== Plasmodium falciparum Rhoptry neck protein 3 (PF3D7_1252100) ==

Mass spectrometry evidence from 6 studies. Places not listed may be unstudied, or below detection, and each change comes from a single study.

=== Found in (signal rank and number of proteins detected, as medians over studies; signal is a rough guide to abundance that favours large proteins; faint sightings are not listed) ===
* gametocytes: rank 200 of 4300 (1 study)
* cultured cells (Plasmodium falciparum with Homo sapiens): rank 160 of 2500 (1 study)
* cultured cells: rank 250 of 3500 (3 studies, 56 to 380)
* asexual blood stage (Plasmodium falciparum with Homo sapiens): rank 770 of 5900 (1 study)

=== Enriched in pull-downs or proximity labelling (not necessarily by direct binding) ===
* PF3D7_1225200-GFP pull-down vs control beads, in GFP-trap pull-downs from nuclear extract of mixed-stage asexual Plasmodium falciparum 3D7 parasites: 2.2-fold (n=4)